# Sus scrofa Ornithine transcarbamylase, mitochondrial (OTC)

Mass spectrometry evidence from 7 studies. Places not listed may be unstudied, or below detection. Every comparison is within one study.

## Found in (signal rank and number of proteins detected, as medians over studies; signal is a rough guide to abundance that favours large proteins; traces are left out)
liver	rank 58 of 3700 (2 studies, 57 to 60)
ileum	rank 420 of 3300 (1 study)
jejunum	rank 470 of 3500 (1 study)
jejunum	rank 370 of 1300 (1 study)
duodenum	rank 730 of 3500 (1 study)
jejunum (Sus scrofa domesticus with Porcine epidemic diarrhea virus)	rank 730 of 1300 (1 study)
stomach pylorus	rank 1500 of 3000 (1 study)

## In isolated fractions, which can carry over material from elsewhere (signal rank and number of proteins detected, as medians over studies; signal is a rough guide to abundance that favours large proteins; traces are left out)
liver, cytosol	rank 49 of 1300 (1 study)
liver, microsomes	rank 150 of 1600 (1 study)
liver, microsomes	rank 200 of 1800 (1 study)

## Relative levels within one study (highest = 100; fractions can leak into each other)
jejunum 100, distal colon 39, proximal colon 37

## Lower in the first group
PEDV infection vs uninfected control — jejunum of 7-day-old piglets — 3.1-fold (n=7)
postnatal day 7 vs adult — liver microsomes of Göttingen minipigs — 1.6-fold (n=4)
postnatal day 3 vs adult — liver microsomes of Göttingen minipigs — 2.5-fold (n=4)
postnatal day 1 vs adult — liver microsomes of Göttingen minipigs — 2.3-fold (n=4)
gestational day 108 vs adult — liver microsomes of Göttingen minipigs — 2.2-fold (n=4)

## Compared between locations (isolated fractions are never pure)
jejunum vs proximal colon — gastrointestinal mucus of adult pig — 2.5-fold higher (n=3)